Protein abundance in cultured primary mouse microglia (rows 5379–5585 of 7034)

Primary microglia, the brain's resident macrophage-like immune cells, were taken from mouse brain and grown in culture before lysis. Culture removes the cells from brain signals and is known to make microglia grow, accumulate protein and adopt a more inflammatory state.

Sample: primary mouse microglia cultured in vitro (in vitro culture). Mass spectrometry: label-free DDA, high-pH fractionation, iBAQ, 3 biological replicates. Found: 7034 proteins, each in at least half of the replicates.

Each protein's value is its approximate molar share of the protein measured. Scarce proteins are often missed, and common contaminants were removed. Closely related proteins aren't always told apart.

Pdcd4 – Programmed cell death protein 4 [Q61823] [1.7 ppm]
Zfyve27 – Protrudin [Q3TXX3] [1.7 ppm]
Xlr – X-linked lymphocyte-regulated protein PM1 [P05531] [1.7 ppm]
Taf6 – Transcription initiation factor TFIID subunit 6 [Q62311] [1.7 ppm]
Aldh5a1 – Succinate-semialdehyde dehydrogenase, mitochondrial [Q8BWF0] [1.7 ppm]
Hectd4 – HECT domain E3 ubiquitin protein ligase 4 [E9Q2E4] [1.7 ppm]
Rasgrp3 – RAS, guanyl releasing protein 3 [Q6NZH9] [1.7 ppm]
Sik3 – Serine/threonine-protein kinase SIK3 [Q6P4S6] [1.7 ppm]
Gtf2e2 – General transcription factor IIE subunit 2 [Q9D902] [1.7 ppm]
Zmynd8 – Zinc finger, MYND-type containing 8 [Q3U1M7] [1.7 ppm]
Rin2 – Ras and Rab interactor 2 [Q9D684] [1.7 ppm]
Trim16 – Tripartite motif-containing protein 16 [Q99PP9] [1.7 ppm]
Homer1 – Homer protein homolog 1 [Q9Z2Y3] [1.7 ppm]
Helb – DNA helicase B [Q6NVF4] [1.7 ppm]
Sla – Src-like-adapter [Q60898] [1.7 ppm]
Tle3 – Transducin-like enhancer protein 3 [Q08122] [1.7 ppm]
Phc2 – Polyhomeotic-like protein 2 [Q9QWH1] [1.7 ppm]
Ucp2 – Dicarboxylate carrier UCP2 [P70406] [1.7 ppm]
Wdr70 – WD repeat-containing protein 70 [Q3TWF6] [1.7 ppm]
Ebag9 – Receptor-binding cancer antigen expressed on SiSo cells [Q9D0V7] [1.7 ppm]
Dcun1d5 – DCN1-like protein 5 [Q9CXV9] [1.7 ppm]
Pex16 – Peroxisomal membrane protein PEX16 [Q91XC9] [1.7 ppm]
Pigx – GPI alpha-1,4-mannosyltransferase I, stabilizing subunit [Q99LV7] [1.6 ppm]
Mon1a – Vacuolar fusion protein MON1 homolog A [Q6PDG8] [1.6 ppm]
Taf5 – Transcription initiation factor TFIID subunit 5 [Q8C092] [1.6 ppm]
Dennd1c – DENN domain-containing protein 1C [Q8CFK6] [1.6 ppm]
Arl15 – ADP-ribosylation factor-like protein 15 [Q8BGR6] [1.6 ppm]
Virma – Protein virilizer homolog [A2AIV2] [1.6 ppm]
Parg – Poly(ADP-ribose) glycohydrolase [O88622] [1.6 ppm]
Q8VE95 – UPF0598 protein C8orf82 homolog [1.6 ppm]
Mib1 – E3 ubiquitin-protein ligase MIB1 [Q80SY4] [1.6 ppm]
Hus1 – Checkpoint protein HUS1 [Q8BQY8] [1.6 ppm, found in 2 of 3]
Smad1 – Mothers against decapentaplegic homolog 1 [P70340] [1.6 ppm]
Clcn4 – H(+)/Cl(-) exchange transporter 4 [Q61418] [1.6 ppm]
Tspan7 – Tetraspanin-7 [Q62283] [1.6 ppm, found in 2 of 3]
Ipo13 – Importin-13 [Q8K0C1] [1.6 ppm]
Eps8l2 – Epidermal growth factor receptor kinase substrate 8-like protein 2 [Q99K30] [1.6 ppm]
Tbc1d4 – TBC1 domain family member 4 [Q8BYJ6] [1.6 ppm]
Ccnl1 – Cyclin-L1 [Q52KE7] [1.6 ppm]
Strada – STE20-related kinase adapter protein alpha [Q3UUJ4] [1.6 ppm]
Carmil1 – F-actin-uncapping protein LRRC16A [Q6EDY6] [1.6 ppm]
Timmdc1 – Complex I assembly factor TIMMDC1, mitochondrial [Q8BUY5] [1.6 ppm]
Rnf180 – E3 ubiquitin-protein ligase RNF180 [Q3U827] [1.6 ppm]
Mapk7 – Mitogen-activated protein kinase 7 [Q9WVS8] [1.6 ppm]
Wdr75 – WD repeat-containing protein 75 [Q3U821] [1.6 ppm]
Smurf1 – E3 ubiquitin-protein ligase SMURF1 [Q9CUN6] [1.6 ppm]
Rapgef1 – CRK SH3-binding GNRP [Q91ZZ2] [1.6 ppm]
Gpat4 – Glycerol-3-phosphate acyltransferase 4 [Q8K2C8] [1.6 ppm]
Hif1an – Hypoxia-inducible factor 1-alpha inhibitor [Q8BLR9] [1.6 ppm]
Tut1 – Speckle targeted PIP5K1A-regulated poly(A) polymerase [Q8R3F9] [1.6 ppm]
Tec – Tyrosine-protein kinase Tec [P24604] [1.6 ppm]
Ankrd46 – Ankyrin repeat domain-containing protein 46 [Q8BTZ5] [1.6 ppm, found in 2 of 3]
Ipo8 – Importin-8 [Q7TMY7] [1.6 ppm]
Nipa1 – Magnesium transporter NIPA1 [Q8BHK1] [1.6 ppm]
Naa38 – N-alpha-acetyltransferase 38, NatC auxiliary subunit [Q9D2U5] [1.6 ppm]
Akap5 – A-kinase anchor protein 5 [D3YVF0] [1.6 ppm]
Clpb – Mitochondrial disaggregase [Q60649] [1.6 ppm]
Tep1 – Telomerase protein component 1 [P97499] [1.6 ppm]
Tmem63b – Mechanosensitive cation channel TMEM63B [Q3TWI9] [1.6 ppm, found in 2 of 3]
Ninj1 – Ninjurin-1 [O70131] [1.6 ppm]
Kbtbd2 – Kelch repeat and BTB domain-containing protein 2 [G3X9X1] [1.6 ppm]
Naa40 – N-alpha-acetyltransferase 40 [Q8VE10] [1.6 ppm]
Ralgapa1 – Ral GTPase-activating protein subunit alpha-1 [Q6GYP7] [1.6 ppm]
Parp2 – Poly [ADP-ribose] polymerase 2 [O88554] [1.6 ppm]
Slc9a7 – Sodium/hydrogen exchanger 7 [Q8BLV3] [1.6 ppm]
Cd34 – Hematopoietic progenitor cell antigen CD34 [Q64314] [1.6 ppm, found in 2 of 3]
Mgrn1 – E3 ubiquitin-protein ligase MGRN1 [Q9D074] [1.6 ppm]
Kcnk13 – Potassium channel subfamily K member 13 [Q8R1P5] [1.6 ppm, found in 2 of 3]
Sh2b2 – SH2B adapter protein 2 [Q9JID9] [1.6 ppm]
Wdr45 – WD repeat domain phosphoinositide-interacting protein 4 [Q91VM3] [1.6 ppm]
Brms1 – Breast cancer metastasis-suppressor 1 homolog [Q99N20] [1.6 ppm]
Acy3 – N-acyl-aromatic-L-amino acid amidohydrolase (carboxylate-forming) [Q91XE4] [1.6 ppm]
Fsaf1 – 40S small subunit processome assembly factor 1 [Q8CIL4] [1.6 ppm]
Stap1 – Signal-transducing adaptor protein 1 [Q9JM90] [1.5 ppm]
Ddx24 – ATP-dependent RNA helicase DDX24 [Q9ESV0] [1.5 ppm]
Col11a1 – Collagen alpha-1(XI) chain [Q61245] [1.5 ppm]
Crlf1 – Cytokine receptor-like factor 1 [Q9JM58] [1.5 ppm]
Ireb2 – Iron-responsive element-binding protein 2 [Q811J3] [1.5 ppm]
Rpp38 – Ribonuclease P protein subunit p38 [Q80UU2] [1.5 ppm]
Itpk1 – Inositol-tetrakisphosphate 1-kinase [Q8BYN3] [1.5 ppm]
Dph2 – 2-(3-amino-3-carboxypropyl)histidine synthase subunit 2 [Q9CR25] [1.5 ppm]
Mcc – Mutated in colorectal cancers [E9PWI3] [1.5 ppm, found in 2 of 3]
Tmem62 – Transmembrane protein 62 [Q8BXJ9] [1.5 ppm]
Mfn2 – Mitofusin-2 [Q80U63] [1.5 ppm]
Morf4l2 – Mortality factor 4-like protein 2 [Q9R0Q4] [1.5 ppm]
Rmnd1 – Required for meiotic nuclear division protein 1 homolog [Q8CI78] [1.5 ppm]
Zdhhc5 – Palmitoyltransferase ZDHHC5 [Q8VDZ4] [1.5 ppm]
Txnip – Thioredoxin-interacting protein [Q8BG60] [1.5 ppm]
Fahd1 – Oxaloacetate tautomerase FAHD1, mitochondrial [Q8R0F8] [1.5 ppm]
Edem3 – ER degradation-enhancing alpha-mannosidase-like protein 3 [Q2HXL6] [1.5 ppm]
Lrrk1 – Leucine-rich repeat serine/threonine-protein kinase 1 [Q3UHC2] [1.5 ppm]
Atpaf2 – ATP synthase mitochondrial F1 complex assembly factor 2 [Q91YY4] [1.5 ppm]
Dars2 – Aspartate--tRNA ligase, mitochondrial [Q8BIP0] [1.5 ppm]
Lonp2 – Lon protease homolog 2, peroxisomal [Q9DBN5] [1.5 ppm]
Erc1 – ELKS/Rab6-interacting/CAST family member 1 [Q99MI1] [1.5 ppm]
Gigyf1 – GRB10-interacting GYF protein 1 [Q99MR1] [1.5 ppm]
Dennd5a – DENN domain-containing protein 5A [Q6PAL8] [1.5 ppm]
Ccdc137 – Coiled-coil domain-containing protein 137 [Q8R0K4] [1.5 ppm]
Mau2 – MAU2 chromatid cohesion factor homolog [Q9D2X5] [1.5 ppm]
Khk – Ketohexokinase [P97328] [1.5 ppm]
Fstl1 – Follistatin-related protein 1 [Q62356] [1.5 ppm]
Ctdspl2 – CTD small phosphatase-like protein 2 [Q8BG15] [1.5 ppm]
Q9CWU4 – UPF0690 protein C1orf52 homolog [1.5 ppm]
Heatr6 – HEAT repeat-containing protein 6 [Q6P1G0] [1.5 ppm]
Ppp1r3d – Protein phosphatase 1 regulatory subunit [A2AJW4] [1.5 ppm]
Ogfod1 – Prolyl 3-hydroxylase OGFOD1 [Q3U0K8] [1.5 ppm]
Taf12 – Transcription initiation factor TFIID subunit 12 [Q8VE65] [1.5 ppm]
Nfkbib – NF-kappa-B inhibitor beta [Q60778] [1.5 ppm]
Adprm – Manganese-dependent ADP-ribose/CDP-alcohol diphosphatase [Q99KS6] [1.5 ppm, found in 2 of 3]
Stk11ip – Serine/threonine-protein kinase 11-interacting protein [Q3TAA7] [1.5 ppm]
Gba2 – Non-lysosomal glucosylceramidase [Q69ZF3] [1.5 ppm]
St3gal6 – Type 2 lactosamine alpha-2,3-sialyltransferase [Q8VIB3] [1.5 ppm]
Slc39a4 – Zinc transporter ZIP4 [Q78IQ7] [1.5 ppm]
Pigb – GPI alpha-1,2-mannosyltransferase 3 [Q9JJQ0] [1.5 ppm]
Sugp1 – SURP and G-patch domain-containing protein 1 [Q8CH02] [1.5 ppm]
Prss50 – Probable threonine protease PRSS50 [Q8BLH5] [1.5 ppm, found in 2 of 3]
Ints8 – Integrator complex subunit 8 [Q80V86] [1.5 ppm]
Eri3 – ERI1 exoribonuclease 3 [Q8C460] [1.5 ppm, found in 2 of 3]
Fibp – Acidic fibroblast growth factor intracellular-binding protein [Q9JI19] [1.5 ppm]
Helz2 – 3'-5' exoribonuclease HELZ2 [E9QAM5] [1.5 ppm]
Snx13 – Sorting nexin-13 [Q6PHS6] [1.5 ppm]
Gpcpd1 – Glycerophosphocholine phosphodiesterase GPCPD1 [Q8C0L9] [1.5 ppm]
Zcrb1 – Zinc finger CCHC-type and RNA-binding motif-containing protein 1 [Q9CZ96] [1.5 ppm]
Fam118b – Protein FAM118B [Q8C569] [1.5 ppm]
Saal1 – Protein SAAL1 [Q9D2C2] [1.5 ppm]
Slc26a11 – Sodium-independent sulfate anion transporter [Q80ZD3] [1.5 ppm]
Adamts1 – A disintegrin and metalloproteinase with thrombospondin motifs 1 [P97857] [1.5 ppm]
Pik3ca – Phosphatidylinositol 4,5-bisphosphate 3-kinase catalytic subunit alpha isoform [P42337] [1.5 ppm]
Sirt7 – NAD-dependent protein deacetylase sirtuin-7 [Q8BKJ9] [1.5 ppm]
Aatf – Protein AATF [Q9JKX4] [1.5 ppm]
Vcf1 – VCP nuclear cofactor family member 1 [A2A6P4] [1.5 ppm]
Gid4 – Glucose-induced degradation protein 4 homolog [Q9CPY6] [1.4 ppm]
Siglec5 – Sialic acid-binding Ig-like lectin 5 [Q920G3] [1.4 ppm]
Custos – Protein CUSTOS [Q3UY34] [1.4 ppm]
Sulf1 – Extracellular sulfatase Sulf-1 [Q8K007] [1.4 ppm]
Sap30l – Histone deacetylase complex subunit SAP30L [Q5SQF8] [1.4 ppm]
Dda1 – DET1- and DDB1-associated protein 1 [Q9D9Z5] [1.4 ppm, found in 2 of 3]
Arhgap21 – Rho GTPase-activating protein 21 [Q6DFV3] [1.4 ppm]
Igfbp4 – Insulin-like growth factor-binding protein 4 [P47879] [1.4 ppm, found in 2 of 3]
Gabpb1 – GA-binding protein subunit beta-1 [Q00420] [1.4 ppm]
Rtn4ip1 – NAD(P)H oxidoreductase RTN4IP1, mitochondrial [Q924D0] [1.4 ppm, found in 2 of 3]
Otud7b – OTU domain-containing protein 7B [B2RUR8] [1.4 ppm]
Phrf1 – PHD and RING finger domain-containing protein 1 [A6H619] [1.4 ppm]
Slu7 – Pre-mRNA-splicing factor SLU7 [Q8BHJ9] [1.4 ppm]
Nbr1 – Next to BRCA1 gene 1 protein [P97432] [1.4 ppm, found in 2 of 3]
Rusc2 – AP-4 complex accessory subunit RUSC2 [Q80U22] [1.4 ppm]
Tstd3 – Thiosulfate sulfurtransferase/rhodanese-like domain-containing protein 3 [Q9D0B5] [1.4 ppm]
Zmynd11 – Zinc finger MYND domain-containing protein 11 [Q8R5C8] [1.4 ppm]
Twsg1 – Twisted gastrulation protein homolog 1 [Q9EP52] [1.4 ppm]
Eya3 – Protein phosphatase EYA3 [P97480] [1.4 ppm]
Tnfaip3 – Tumor necrosis factor alpha-induced protein 3 [Q60769] [1.4 ppm]
Dnaaf5 – Dynein axonemal assembly factor 5 [B9EJR8] [1.4 ppm]
Galnt10 – Polypeptide N-acetylgalactosaminyltransferase 10 [Q6P9S7] [1.4 ppm]
Ercc2 – General transcription and DNA repair factor IIH helicase subunit XPD [O08811] [1.4 ppm]
Arid2 – AT-rich interactive domain-containing protein 2 [E9Q7E2] [1.4 ppm]
Polr3g – DNA-directed RNA polymerase III subunit RPC7 [Q6NXY9] [1.4 ppm, found in 2 of 3]
Aplp2 – Amyloid beta precursor like protein 2 [Q06335] [1.4 ppm]
Enkd1 – Enkurin domain-containing protein 1 [Q7TSV9] [1.4 ppm]
Tmem184b – Transmembrane protein 184B [Q8BG09] [1.4 ppm, found in 2 of 3]
Cwc25 – Pre-mRNA-splicing factor CWC25 homolog [Q9DBF7] [1.4 ppm]
Smad4 – Mothers against decapentaplegic homolog 4 [P97471] [1.4 ppm]
Dolk – Dolichol kinase [Q8R2Y3] [1.4 ppm]
Kdm3b – Lysine-specific demethylase 3B [Q6ZPY7] [1.4 ppm]
Znhit2 – Zinc finger HIT domain-containing protein 2 [Q9QY66] [1.4 ppm]
Znf281 – Zinc finger protein 281 [Q99LI5] [1.4 ppm]
Wwp1 – NEDD4-like E3 ubiquitin-protein ligase WWP1 [Q8BZZ3] [1.4 ppm]
Phka1 – Phosphorylase b kinase regulatory subunit alpha, skeletal muscle isoform [P18826] [1.4 ppm]
Zfp36l1 – mRNA decay activator protein ZFP36L1 [P23950] [1.4 ppm, found in 2 of 3]
Tspan31 – Tetraspanin-31 [Q9CQ88] [1.4 ppm, found in 2 of 3]
Ubxn2b – UBX domain-containing protein 2B [Q0KL01] [1.4 ppm]
Irf7 – Interferon regulatory factor 7 [P70434] [1.4 ppm]
Cfh – Complement factor H [P06909] [1.4 ppm]
Inpp5a – Inositol polyphosphate-5-phosphatase A [Q7TNC9] [1.4 ppm]
Maf – Transcription factor Maf [P54843] [1.4 ppm, found in 2 of 3]
Usp48 – Ubiquitin carboxyl-terminal hydrolase 48 [Q3V0C5] [1.4 ppm]
H1-6 – Histone H1t [Q07133] [1.4 ppm, found in 2 of 3]
Ogn – Mimecan [Q62000] [1.4 ppm]
Aasdhppt – L-aminoadipate-semialdehyde dehydrogenase-phosphopantetheinyl transferase [Q9CQF6] [1.4 ppm]
Ugt1a6 – UDP-glucuronosyltransferase 1A6 [Q64435] [1.4 ppm]
Fhit – Bis(5'-adenosyl)-triphosphatase [O89106] [1.4 ppm, found in 2 of 3]
Hdgfl3 – Hepatoma-derived growth factor-related protein 3 [Q9JMG7] [1.4 ppm, found in 2 of 3]
Cnot7 – CCR4-NOT transcription complex subunit 7 [Q60809] [1.4 ppm]
Nab1 – NGFI-A-binding protein 1 [Q61122] [1.4 ppm]
Habp4 – Intracellular hyaluronan-binding protein 4 [Q9JKS5] [1.4 ppm]
Zdhhc6 – Palmitoyltransferase ZDHHC6 [Q9CPV7] [1.4 ppm]
Hmbox1 – Homeobox-containing protein 1 [Q8BJA3] [1.4 ppm]
Ppp1r13l – RelA-associated inhibitor [Q5I1X5] [1.4 ppm]
Lyset – Lysosomal enzyme trafficking factor [Q8BH26] [1.4 ppm, found in 2 of 3]
Rac3 – Ras-related C3 botulinum toxin substrate 3 [P60764] [1.4 ppm, found in 2 of 3]
Rabepk – Rab9 effector protein with kelch motifs [Q8VCH5] [1.4 ppm, found in 2 of 3]
Nedd1 – Protein NEDD1 [P33215] [1.4 ppm]
Rcbtb1 – RCC1 and BTB domain-containing protein 1 [Q6NXM2] [1.4 ppm]
Hgf – Hepatocyte growth factor [Q08048] [1.4 ppm]
Ctu1 – Cytoplasmic tRNA 2-thiolation protein 1 [Q99J10] [1.4 ppm]
Nmnat1 – Nicotinamide/nicotinic acid mononucleotide adenylyltransferase 1 [Q9EPA7] [1.4 ppm]
Ece1 – Endothelin-converting enzyme 1 [Q4PZA2] [1.4 ppm]
Apba1 – Amyloid-beta A4 precursor protein-binding family A member 1 [B2RUJ5] [1.4 ppm]
Dpp10 – Inactive dipeptidyl peptidase 10 [Q6NXK7] [1.4 ppm, found in 2 of 3]
Wwp2 – NEDD4-like E3 ubiquitin-protein ligase WWP2 [Q9DBH0] [1.4 ppm]
Ulk1 – Serine/threonine-protein kinase ULK1 [O70405] [1.4 ppm]
Gkap1 – G kinase-anchoring protein 1 [Q9JMB0] [1.4 ppm]
Plxna1 – Plexin-A1 [P70206] [1.4 ppm]
Xpnpep3 – Xaa-Pro aminopeptidase 3 [B7ZMP1] [1.4 ppm]
Arl10 – ADP-ribosylation factor-like protein 10 [Q9QXJ4] [1.4 ppm]
Lgalsl – Galectin-related protein [Q8VED9] [1.3 ppm, found in 2 of 3]
Tsc2 – Tuberin [Q61037] [1.3 ppm]
Elp6 – Elongator complex protein 6 [Q8BK75] [1.3 ppm, found in 2 of 3]